**Proteome of human KM12L4a colorectal cancer cells grown on polyacrylamide gels of differing stiffness [1-244 of 5633]**

KM12L4a is a highly metastatic human colorectal cancer cell line. Here the cells were grown for several days on polyacrylamide gels tuned to different stiffnesses, which mimic the soft or stiffened matrix around a tumour, then detached with EDTA and lysed whole. Samples from all stiffness conditions are pooled on this page.

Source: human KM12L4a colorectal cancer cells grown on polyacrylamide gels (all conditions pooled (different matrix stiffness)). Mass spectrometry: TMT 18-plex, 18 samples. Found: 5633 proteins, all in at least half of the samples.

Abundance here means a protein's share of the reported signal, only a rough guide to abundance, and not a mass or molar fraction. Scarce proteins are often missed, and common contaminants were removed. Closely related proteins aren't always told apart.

1. HSP90AB1, Heat shock protein HSP 90-beta	0.85%
2. MYH9, Myosin-9	0.6%
3. KRT8, Keratin, type II cytoskeletal 8	0.59%
4. PKM, Pyruvate kinase PKM	0.55%
5. ANXA2/ANXA2P2, Annexin A2	0.5%
6. ACTG1, Actin, cytoplasmic 2	0.49%
7. SPTAN1, Spectrin alpha chain, non-erythrocytic 1	0.46%
8. LMNA, Prelamin-A/C	0.43%
9. HSPA8, Heat shock cognate 71 kDa protein	0.42%
10. FLNB, Filamin-B	0.42%
11. ENO1, Alpha-enolase	0.41%
12. AHNAK, Neuroblast differentiation-associated protein AHNAK	0.38%
13. DYNC1H1, Cytoplasmic dynein 1 heavy chain 1	0.36%
14. HSPA9, Stress-70 protein, mitochondrial	0.34%
15. NCL, Nucleolin	0.33%
16. EEF1A1/EEF1A1P5, Elongation factor 1-alpha 1	0.32%
17. HSPA5, Endoplasmic reticulum chaperone BiP	0.31%
18. IQGAP1, Ras GTPase-activating-like protein IQGAP1	0.31%
19. ACTN4, Alpha-actinin-4	0.31%
20. GAPDH, Glyceraldehyde-3-phosphate dehydrogenase	0.3%
21. SPTBN1, Spectrin beta chain, non-erythrocytic 1	0.3%
22. EZR, Ezrin	0.29%
23. EEF2, Elongation factor 2	0.29%
24. NPM1, Nucleophosmin	0.28%
25. HSPD1, 60 kDa heat shock protein, mitochondrial	0.28%
26. TUBA1A, Tubulin alpha-1A chain	0.28%
27. HNRNPU, Heterogeneous nuclear ribonucleoprotein U	0.28%
28. CANX, Calnexin	0.28%
29. HSP90B1, Endoplasmin	0.27%
30. PYGB, Glycogen phosphorylase, brain form	0.27%
31. CLTC, Clathrin heavy chain 1	0.26%
32. PLEC, Plectin	0.26%
33. RRBP1, Ribosome-binding protein 1	0.26%
34. PRKDC, DNA-dependent protein kinase catalytic subunit	0.25%
35. HSP90AA1, Heat shock protein HSP 90-alpha	0.25%
36. HNRNPM, Heterogeneous nuclear ribonucleoprotein M	0.24%
37. PPIB, Peptidyl-prolyl cis-trans isomerase B	0.23%
38. FASN, Fatty acid synthase	0.23%
39. STIP1, Stress-induced-phosphoprotein 1	0.23%
40. MYOF, Myoferlin	0.23%
41. EIF4A1, Eukaryotic initiation factor 4A-I	0.23%
42. HSPA4, Heat shock 70 kDa protein 4	0.23%
43. PDIA3, Protein disulfide-isomerase A3	0.22%
44. TPI1, Triosephosphate isomerase	0.22%
45. LRPPRC, Leucine-rich PPR motif-containing protein, mitochondrial	0.22%
46. YWHAE, 14-3-3 protein epsilon	0.21%
47. RPL3, Large ribosomal subunit protein uL3	0.21%
48. SLC25A3, Solute carrier family 25 member 3	0.21%
49. SSB, Lupus La protein	0.2%
50. KRT18, Keratin, type I cytoskeletal 18	0.2%
51. EPRS1, Bifunctional glutamate/proline--tRNA ligase	0.2%
52. PARP1, Poly [ADP-ribose] polymerase 1	0.2%
53. HNRNPA2B1, Heterogeneous nuclear ribonucleoproteins A2/B1	0.19%
54. PDIA4, Protein disulfide-isomerase A4	0.19%
55. TRIM28, Transcription intermediary factor 1-beta	0.19%
56. CALR, Calreticulin	0.19%
57. CCT5, T-complex protein 1 subunit epsilon	0.19%
58. LDHB, L-lactate dehydrogenase B chain	0.19%
59. PGK1, Phosphoglycerate kinase 1	0.18%
60. CCT3, T-complex protein 1 subunit gamma	0.18%
61. TKT, Transketolase	0.18%
62. EIF4G1, Eukaryotic translation initiation factor 4 gamma 1	0.18%
63. FLNA, Filamin-A	0.18%
64. GCN1, Stalled ribosome sensor GCN1	0.18%
65. MAP4, Microtubule-associated protein 4	0.18%
66. DDX5, Probable ATP-dependent RNA helicase DDX5	0.18%
67. RPS3A, Small ribosomal subunit protein eS1	0.18%
68. HMGB1/HMGB1P1, High mobility group protein B1	0.18%
69. CFL1, Cofilin-1	0.17%
70. HNRNPA1/HNRNPA1L3/HNRNPA1L2, Heterogeneous nuclear ribonucleoprotein A1	0.17%
71. TCOF1, Treacle protein	0.17%
72. SFPQ, Splicing factor, proline- and glutamine-rich	0.17%
73. EIF3A, Eukaryotic translation initiation factor 3 subunit A	0.16%
74. ATP1A1, Sodium/potassium-transporting ATPase subunit alpha-1	0.16%
75. GPI, Glucose-6-phosphate isomerase	0.16%
76. MATR3, Matrin-3	0.16%
77. DHX9, ATP-dependent RNA helicase A	0.16%
78. MTHFD1, C-1-tetrahydrofolate synthase, cytoplasmic	0.16%
79. XRCC6, X-ray repair cross-complementing protein 6	0.16%
80. GARS1, Glycine--tRNA ligase	0.16%
81. VCP, Transitional endoplasmic reticulum ATPase	0.16%
82. SNRNP200, U5 small nuclear ribonucleoprotein 200 kDa helicase	0.15%
83. LDHA, L-lactate dehydrogenase A chain	0.15%
84. KTN1, Kinectin	0.15%
85. TUFM, Elongation factor Tu, mitochondrial	0.15%
86. H1-4, Histone H1.4	0.15%
87. UBA1, Ubiquitin-like modifier-activating enzyme 1	0.15%
88. TUBB4B/TUBB4A, Tubulin beta-4B chain	0.15%
89. CCT8, T-complex protein 1 subunit theta	0.15%
90. NQO1, NAD(P)H dehydrogenase [quinone] 1	0.14%
91. ANXA5, Annexin A5	0.14%
92. GANAB, Neutral alpha-glucosidase AB	0.14%
93. YARS1, Tyrosine--tRNA ligase, cytoplasmic	0.14%
94. NUMA1, Nuclear mitotic apparatus protein 1	0.14%
95. LMNB1, Lamin-B1	0.14%
96. EIF4B, Eukaryotic translation initiation factor 4B	0.14%
97. HADHA, Trifunctional enzyme subunit alpha, mitochondrial	0.14%
98. NME2/NME2P1, Nucleoside diphosphate kinase B	0.14%
99. SMC1A, Structural maintenance of chromosomes protein 1A	0.14%
100. KRT19, Keratin, type I cytoskeletal 19	0.14%
101. P4HB, Protein disulfide-isomerase	0.13%
102. SYNCRIP, Heterogeneous nuclear ribonucleoprotein Q	0.13%
103. SF3B1, Splicing factor 3B subunit 1	0.13%
104. EPB41L2, Band 4.1-like protein 2	0.13%
105. ALDOA, Fructose-bisphosphate aldolase A	0.13%
106. TLN1, Talin-1	0.13%
107. HNRNPK, Heterogeneous nuclear ribonucleoprotein K	0.13%
108. ARHGDIA, Rho GDP-dissociation inhibitor 1	0.12%
109. ATP5F1A, ATP synthase F(1) complex subunit alpha, mitochondrial	0.12%
110. PYGL, Glycogen phosphorylase, liver form	0.12%
111. TPR, Nucleoprotein TPR	0.12%
112. PRPF8, Pre-mRNA-processing-splicing factor 8	0.12%
113. PA2G4, Proliferation-associated protein 2G4	0.12%
114. CHD4, Chromodomain-helicase-DNA-binding protein 4	0.12%
115. PFKP, ATP-dependent 6-phosphofructokinase, platelet type	0.12%
116. THRAP3, Thyroid hormone receptor-associated protein 3	0.12%
117. HSPA1B/HSPA1A, Heat shock 70 kDa protein 1B	0.12%
118. SERBP1, SERPINE1 mRNA-binding protein 1	0.12%
119. NOLC1, Nucleolar and coiled-body phosphoprotein 1	0.12%
120. LARS1, Leucine--tRNA ligase, cytoplasmic	0.12%
121. FKBP4, Peptidyl-prolyl cis-trans isomerase FKBP4	0.12%
122. NPEPPS, Puromycin-sensitive aminopeptidase	0.12%
123. RPL10A, Large ribosomal subunit protein uL1	0.12%
124. NUDC, Nuclear migration protein nudC	0.11%
125. HDLBP, Vigilin	0.11%
126. RPL13, Large ribosomal subunit protein eL13	0.11%
127. PPA1, Inorganic pyrophosphatase	0.11%
128. LMNB2, Lamin-B2	0.11%
129. PHGDH, D-3-phosphoglycerate dehydrogenase	0.11%
130. VCL, Vinculin	0.11%
131. CCT2, T-complex protein 1 subunit beta	0.11%
132. IMMT, MICOS complex subunit MIC60	0.11%
133. MDH2, Malate dehydrogenase, mitochondrial	0.11%
134. RPS3, Small ribosomal subunit protein uS3	0.11%
135. COPA, Coatomer subunit alpha	0.11%
136. DDX21, Nucleolar RNA helicase 2	0.11%
137. UBR4, E3 ubiquitin-protein ligase UBR4	0.11%
138. MDH1, Malate dehydrogenase, cytoplasmic	0.11%
139. IDH1, Isocitrate dehydrogenase [NADP] cytoplasmic	0.11%
140. HSD17B4, Peroxisomal multifunctional enzyme type 2	0.11%
141. UPF1, Regulator of nonsense transcripts 1	0.11%
142. KIF5B, Kinesin-1 heavy chain	0.11%
143. EIF3C/EIF3CL, Eukaryotic translation initiation factor 3 subunit C	0.11%
144. RPL24, Large ribosomal subunit protein eL24	0.11%
145. TALDO1, Transaldolase	0.11%
146. TOP1, DNA topoisomerase 1	0.11%
147. CCT6A, T-complex protein 1 subunit zeta	0.1%
148. SRRT, Serrate RNA effector molecule homolog	0.1%
149. SRRM2, Serine/arginine repetitive matrix protein 2	0.1%
150. HNRNPD, Heterogeneous nuclear ribonucleoprotein D0	0.1%
151. YWHAZ, 14-3-3 protein zeta/delta	0.1%
152. H2BC13/H2BC14/H2BC15/…, Histone H2B type 1-L	0.1%
153. RPL23A, Large ribosomal subunit protein uL23	0.1%
154. RARS1, Arginine--tRNA ligase, cytoplasmic	0.1%
155. AHCY, Adenosylhomocysteinase	0.1%
156. ANXA3, Annexin A3	0.1%
157. RPL4, Large ribosomal subunit protein uL4	0.1%
158. GDI2, Rab GDP dissociation inhibitor beta	0.1%
159. BCAP31, B-cell receptor-associated protein 31	0.1%
160. TOMM70, Mitochondrial import receptor subunit TOM70	0.1%
161. ILF3, Interleukin enhancer-binding factor 3	0.1%
162. TCP1, T-complex protein 1 subunit alpha	0.1%
163. RPL15, Large ribosomal subunit protein eL15	0.1%
164. HUWE1, E3 ubiquitin-protein ligase HUWE1	0.1%
165. PRDX1, Peroxiredoxin-1	0.1%
166. DDX46, Probable ATP-dependent RNA helicase DDX46	0.1%
167. PCBP1, Poly(rC)-binding protein 1	0.098%
168. CTNNA1, Catenin alpha-1	0.098%
169. AGR2, Anterior gradient protein 2 homolog	0.097%
170. ATP2A2, Sarcoplasmic/endoplasmic reticulum calcium ATPase 2	0.097%
171. ATAD3A, ATPase family AAA domain-containing protein 3A	0.097%
172. ACLY, ATP-citrate synthase	0.096%
173. RPL5, Large ribosomal subunit protein uL18	0.096%
174. RPS9, Small ribosomal subunit protein uS4	0.096%
175. UQCRC2, Cytochrome b-c1 complex subunit 2, mitochondrial	0.095%
176. QARS1, Glutamine--tRNA ligase	0.095%
177. NONO, Non-POU domain-containing octamer-binding protein	0.095%
178. DIAPH1, Protein diaphanous homolog 1	0.095%
179. LONP1, Lon protease homolog, mitochondrial	0.095%
180. RPS7, Small ribosomal subunit protein eS7	0.095%
181. FH, Fumarate hydratase, mitochondrial	0.095%
182. ALDH2, Aldehyde dehydrogenase, mitochondrial	0.095%
183. RANBP2, E3 SUMO-protein ligase RanBP2	0.095%
184. HYOU1, Hypoxia up-regulated protein 1	0.094%
185. RCC2, Protein RCC2	0.094%
186. CAP1, Adenylyl cyclase-associated protein 1	0.094%
187. RAN, GTP-binding nuclear protein Ran	0.094%
188. DDX39A, ATP-dependent RNA helicase DDX39A	0.094%
189. XRCC5, X-ray repair cross-complementing protein 5	0.093%
190. BCLAF1, Bcl-2-associated transcription factor 1	0.093%
191. SF3B2, Splicing factor 3B subunit 2	0.093%
192. PABPC1/PABPC3, Polyadenylate-binding protein 1	0.092%
193. MCM6, DNA replication licensing factor MCM6	0.091%
194. PHB2, Prohibitin-2	0.09%
195. ACTN1, Alpha-actinin-1	0.09%
196. CSE1L, Exportin-2	0.09%
197. SMARCA5, SWI/SNF-related matrix-associated actin-dependent regulator of chromatin subfamily A member 5	0.089%
198. SLC25A5, ADP/ATP translocase 2	0.089%
199. RPL7, Large ribosomal subunit protein uL30	0.089%
200. GTF2I, General transcription factor II-I	0.088%
201. CAST, Calpastatin	0.088%
202. HNRNPC/HNRNPCL4/HNRNPCL1/…, Heterogeneous nuclear ribonucleoproteins C1/C2	0.088%
203. OLA1, Obg-like ATPase 1	0.088%
204. TARS1, Threonine--tRNA ligase 1, cytoplasmic	0.088%
205. ALDH1A1, Aldehyde dehydrogenase 1A1	0.087%
206. VDAC2, Non-selective voltage-gated ion channel VDAC2	0.087%
207. DPYSL2, Dihydropyrimidinase-related protein 2	0.087%
208. SLC12A2, Solute carrier family 12 member 2	0.087%
209. IARS1, Isoleucine--tRNA ligase, cytoplasmic	0.086%
210. RPS4X, Small ribosomal subunit protein eS4, X isoform	0.086%
211. VDAC1, Non-selective voltage-gated ion channel VDAC1	0.085%
212. DDX23, Probable ATP-dependent RNA helicase DDX23	0.085%
213. XPO1, Exportin-1	0.084%
214. PDCD6IP, Programmed cell death 6-interacting protein	0.084%
215. MCM4, DNA replication licensing factor MCM4	0.084%
216. RPN1, Dolichyl-diphosphooligosaccharide--protein glycosyltransferase subunit 1	0.084%
217. DDB1, DNA damage-binding protein 1	0.084%
218. CCT4, T-complex protein 1 subunit delta	0.083%
219. RPS2, Small ribosomal subunit protein uS5	0.083%
220. SND1, Staphylococcal nuclease domain-containing protein 1	0.083%
221. IARS2, Isoleucine--tRNA ligase, mitochondrial	0.083%
222. COPB2, Coatomer subunit beta'	0.083%
223. RPL17, Large ribosomal subunit protein uL22	0.082%
224. RPL6, Large ribosomal subunit protein eL6	0.082%
225. MACF1, Microtubule-actin cross-linking factor 1, isoforms 1/2/3/4/5	0.082%
226. H1-5, Histone H1.5	0.081%
227. POR, NADPH--cytochrome P450 reductase	0.081%
228. TPM1, Tropomyosin alpha-1 chain	0.081%
229. PHB1, Prohibitin 1	0.081%
230. TIMM44, Mitochondrial import inner membrane translocase subunit TIM44	0.081%
231. PPIA, Peptidyl-prolyl cis-trans isomerase A	0.081%
232. GSPT1, Eukaryotic peptide chain release factor GTP-binding subunit ERF3A	0.08%
233. ADAR, Double-stranded RNA-specific adenosine deaminase	0.08%
234. EIF3B, Eukaryotic translation initiation factor 3 subunit B	0.08%
235. RACK1, Small ribosomal subunit protein RACK1	0.08%
236. EEA1, Early endosome antigen 1	0.08%
237. RPL35A, Large ribosomal subunit protein eL33	0.08%
238. ECHS1, Enoyl-CoA hydratase, mitochondrial	0.079%
239. PREP, Prolyl endopeptidase	0.079%
240. COPG1, Coatomer subunit gamma-1	0.079%
241. TFRC, Transferrin receptor protein 1	0.079%
242. RPS11, Small ribosomal subunit protein uS17	0.078%
243. MKI67, Proliferation marker protein Ki-67	0.078%
244. HNRNPUL2, Heterogeneous nuclear ribonucleoprotein U-like protein 2	0.078%

The most abundant proteins are the expected workhorses of a cultured epithelial cell: HSP90 and HSP70 chaperones, glycolytic enzymes such as pyruvate kinase, enolase and GAPDH, and cytoskeletal proteins including non-muscle myosin-9, actin, spectrins and filamin-B. The simple-epithelial keratins 8 and 18 rank high, consistent with the colonic epithelial origin of the line.